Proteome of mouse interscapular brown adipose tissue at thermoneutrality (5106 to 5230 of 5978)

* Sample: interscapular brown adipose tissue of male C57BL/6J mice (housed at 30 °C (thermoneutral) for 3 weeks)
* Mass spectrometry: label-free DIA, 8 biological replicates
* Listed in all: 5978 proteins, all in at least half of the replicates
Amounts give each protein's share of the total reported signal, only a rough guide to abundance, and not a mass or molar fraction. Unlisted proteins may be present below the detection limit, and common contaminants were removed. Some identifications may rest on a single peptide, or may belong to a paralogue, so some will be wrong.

| gene name | abundance (ppm) |
| --- | --- |
| Ddc | 2.7 |
| Cd300ld3 | 2.7 |
| Gla | 2.7 |
| Tusc2 | 2.7 |
| Cog6 | 2.7 |
| Tspan13 | 2.7 |
| Slc35f6 | 2.7 |
| Gabpb1 | 2.7 |
| Xkr5 | 2.7 |
| Stk4 | 2.7 |
| Trmt2a | 2.7 |
| Camlg | 2.7 |
| Mcl1 | 2.7 |
| Nup37 | 2.7 |
| Gtf3c1 | 2.7 |
| Akap9 | 2.7 |
| Mknk1 | 2.6 |
| Cacnb1 | 2.6 |
| Ak6 | 2.6 |
| Plxnb2 | 2.6 |
| Septin6 | 2.6 |
| Cpm | 2.6 |
| Pglyrp1 | 2.6 |
| Filip1l | 2.6 |
| Cbfb | 2.6 |
| Gnpnat1 | 2.6 |
| Nsun4 | 2.6 |
| Ankrd49 | 2.6 |
| Wwox | 2.6 |
| Sp1 | 2.6 |
| Lpar6 | 2.6 |
| Ltv1 | 2.6 |
| Wdr41 | 2.6 |
| Snx7 | 2.6 |
| Stradb | 2.6 |
| Riok3 | 2.6 |
| Slc1a2 | 2.6 |
| Smpd4 | 2.6 |
| Taok1 | 2.6 |
| Q922M7 | 2.6 |
| Dpysl5 | 2.6 |
| Sidt2 | 2.6 |
| P4ha2 | 2.5 |
| Sirt4 | 2.5 |
| Map4k5 | 2.5 |
| Inpp5k | 2.5 |
| Myoz2 | 2.5 |
| Mettl16 | 2.5 |
| Pdlim4 | 2.5 |
| Rasl12 | 2.5 |
| Znf431 | 2.5 |
| Sgf29 | 2.5 |
| Q8K039 | 2.5 |
| Vamp4 | 2.5 |
| P01806 | 2.5 |
| Myd88 | 2.5 |
| Ces2c | 2.5 |
| Gpc1 | 2.5 |
| Pex13 | 2.5 |
| Dcaf6 | 2.5 |
| Man1a1 | 2.5 |
| Dcun1d4/Dcun1d5 | 2.5 |
| Slc11a2 | 2.5 |
| Reps1 | 2.5 |
| Vgll4 | 2.5 |
| Hemk1 | 2.5 |
| Mtmr9 | 2.5 |
| Cdc73 | 2.5 |
| Wls | 2.5 |
| Wdtc1 | 2.5 |
| Smap2/Smap1 | 2.5 |
| Mapk12 | 2.5 |
| Pja1 | 2.5 |
| Svs6 | 2.5 |
| Gfra2 | 2.5 |
| Mfsd10 | 2.5 |
| Bhmt | 2.5 |
| Eif4enif1 | 2.5 |
| Fam91a1 | 2.5 |
| Rfc2 | 2.5 |
| Rtf2 | 2.5 |
| Afap1 | 2.5 |
| Tbc1d10a | 2.5 |
| Zfyve1 | 2.5 |
| Slc26a2 | 2.4 |
| Higd2a | 2.4 |
| Sp3 | 2.4 |
| Tfeb | 2.4 |
| Gatad2a | 2.4 |
| Yipf6 | 2.4 |
| Crnkl1 | 2.4 |
| Prpf39 | 2.4 |
| Angel2 | 2.4 |
| Gmeb2 | 2.4 |
| Cuedc1 | 2.4 |
| Dis3 | 2.4 |
| Naa30 | 2.4 |
| TCAIM | 2.4 |
| Bcr | 2.4 |
| Eepd1 | 2.4 |
| Akap10 | 2.4 |
| Dnajc21 | 2.4 |
| Arhgap5 | 2.4 |
| Dhrs13 | 2.4 |
| Cklf | 2.4 |
| Epm2aip1 | 2.4 |
| Prkca/Prkcb | 2.4 |
| Cpeb3 | 2.4 |
| Gga3 | 2.4 |
| Sptlc1 | 2.4 |
| Polr2h | 2.4 |
| Tmf1 | 2.4 |
| Myo3b | 2.4 |
| Arid1b | 2.4 |
| Ociad2 | 2.4 |
| B3glct | 2.4 |
| Crtc3 | 2.4 |
| Kif16b | 2.4 |
| Tlr3 | 2.4 |
| Sec11c | 2.4 |
| Clec1a | 2.4 |
| Atad2 | 2.4 |
| F8a1 | 2.4 |
| Pagr1a | 2.3 |
| Neu1 | 2.3 |